**PC 18:1_22:4**

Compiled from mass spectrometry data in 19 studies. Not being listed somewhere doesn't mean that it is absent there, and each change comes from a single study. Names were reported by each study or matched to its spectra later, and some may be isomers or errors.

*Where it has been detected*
- MDA-MB-231 cells (Homo sapiens); 2 studies
- PANC-1 cells (Homo sapiens); 2 studies
- MIA PaCa-2 cells (Homo sapiens); 2 studies
- bone marrow-derived macrophages (Mus musculus); 2 studies
- liver (Mus musculus); 2 studies
- 1771 cells (Canis lupus familiaris); 1 study
- 17CM98 cells (Canis lupus familiaris); 1 study
- Abram cells (Canis lupus familiaris); 1 study
- Angus cells (Canis lupus familiaris); 1 study
- Bliley cells (Canis lupus familiaris); 1 study
- C2 cells (Canis lupus familiaris); 1 study
- CML10C2 cells (Canis lupus familiaris); 1 study
- CML6M cells (Canis lupus familiaris); 1 study
- CMT12 cells (Canis lupus familiaris); 1 study
- CMT27 cells (Canis lupus familiaris); 1 study
- CTAC cells (Canis lupus familiaris); 1 study
- Cindy-HSA cells (Canis lupus familiaris); 1 study
- D17 cells (Canis lupus familiaris); 1 study
- DH82 cells (Canis lupus familiaris); 1 study
- Den-HSA cells (Canis lupus familiaris); 1 study
- Gracie cells (Canis lupus familiaris); 1 study
- HMPOS cells (Canis lupus familiaris); 1 study
- Kinsey cells (Canis lupus familiaris); 1 study
- McKinley cells (Canis lupus familiaris); 1 study
- Moresco cells (Canis lupus familiaris); 1 study
- Nike cells (Canis lupus familiaris); 1 study
- OS24 cells (Canis lupus familiaris); 1 study
- OSA8 cells (Canis lupus familiaris); 1 study
- PARKS cells (Canis lupus familiaris); 1 study
- SB cells (Canis lupus familiaris); 1 study
- STSA-1 cells (Canis lupus familiaris); 1 study
- Tyler1 cells (Canis lupus familiaris); 1 study
- Tyler2 cells (Canis lupus familiaris); 1 study
- Yamane cells (Canis lupus familiaris); 1 study
- iPSC-derived cardiomyocytes (Homo sapiens); 1 study
- tongue (Homo sapiens); 1 study
- blood plasma (Homo sapiens); 1 study
- subcutaneous adipose tissue (Homo sapiens); 1 study
- visceral adipose tissue (Homo sapiens); 1 study
- A375 cells (Homo sapiens); 1 study
- MCF-7 cells (Homo sapiens); 1 study
- T-47D cells (Homo sapiens); 1 study
- A549 cells (Homo sapiens); 1 study
- white adipose tissue (Mus musculus); 1 study
- skeletal muscle (Mus musculus); 1 study
- skin (Mus musculus); 1 study
- embryonic fibroblasts (Mus musculus); 1 study
- KPC cells (Mus musculus); 1 study
- spleen (Myotis lucifugus); 1 study
- spleen (Myotis lucifugus with Pseudogymnoascus destructans); 1 study
- white adipose tissue (Myotis lucifugus); 1 study

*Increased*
- vemurafenib-resistant vs parental, in human A375 melanoma cells: 2.4x (n=4)
- TLR3 ligand (48 h) vs untreated, in bone marrow-derived macrophages from male C57BL/6J mice: 2.5x (n=4)
- TLR4 ligand (48 h) vs untreated, in bone marrow-derived macrophages from male C57BL/6J mice: 1.5x (n=4)
- TLR3 ligand (48 h) vs no ligand, both preloaded with acetylated LDL, in bone marrow-derived macrophages from male C57BL/6J mice: 2x (n=4)
- TLR3 ligand (24 h) vs untreated, in bone marrow-derived macrophages differentiated in culture from C57BL/6J mice: 2.1x (n=4)
- TLR4 ligand (24 h) vs untreated, in bone marrow-derived macrophages differentiated in culture from C57BL/6J mice: 1.6x (n=4)
- TLR3 ligand (48 h) vs untreated, in bone marrow-derived macrophages differentiated in culture from C57BL/6J mice: 2.2x (n=4)
- TLR3 ligand (48 h) vs untreated, wild type, in bone marrow-derived macrophages from C57BL/6J mice: 2.5x (n=3)
- TLR3 ligand (48 h) vs untreated, in bone marrow-derived macrophages from C57BL/6J mice: 2.5x (n=4)
- TLR3 ligand vs untreated, in bone marrow-derived macrophages from C57BL/6J mice, wild-type: 2.7x (n=4)
- chronic 10% CCl4 vs olive oil control, in liver of adult male mice: 2.7x (n=6)
- acute 1% CCl4 vs olive oil control, in liver of adult male mice: 1.8x (n=6)
- acute 5% CCl4 vs olive oil control, in liver of adult male mice: 1.5x (n=6)
- oral squamous cell carcinoma vs healthy contralateral tongue tissue, in tongue epithelial tissue of oral cancer patients: 3.1x (n=10)

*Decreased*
- TLR4 ligand (48 h) vs no ligand, both preloaded with acetylated LDL, in bone marrow-derived macrophages from male C57BL/6J mice: 1.5x (n=4)
- TLR4 ligand plus interferon-gamma vs untreated, in IFNAR knockout cells, in bone marrow-derived macrophages from C57BL/6J mice, IFNAR knockout: 2.2x (n=4)
- Scd1-defective (Scd1 ab-2J) vs wild type, in liver of 6-week-old male C57BL/6J mice: 8.2x (n=5)
- giredestrant (14 days) vs DMSO, in human MCF-7 breast cancer cells: 1.9x (n=4)
- giredestrant (1 nM, 7 days) vs DMSO, in human MCF-7 breast cancer cells: 2.5x (n=4)
- giredestrant plus palbociclib (7 days) vs DMSO, in human MCF-7 breast cancer cells: 1.7x (n=4)
- Zeb1 stable knockdown vs shCtrl control, in human MDA-MB-231 breast cancer cells: 2.1x (n=9)
- Scd1-defective (Scd1 ab-2J) vs wild type, in hind leg skeletal muscle of 6-week-old male C57BL/6J mice: 3.3x (n=5)
- Scd1-defective (Scd1 ab-2J) vs wild type, in skin of 6-week-old male C57BL/6J mice: 6.3x (n=5)
- Scd1-defective (Scd1 ab-2J) vs wild type, in white abdominal fat of 6-week-old male C57BL/6J mice: 4.8x (n=5)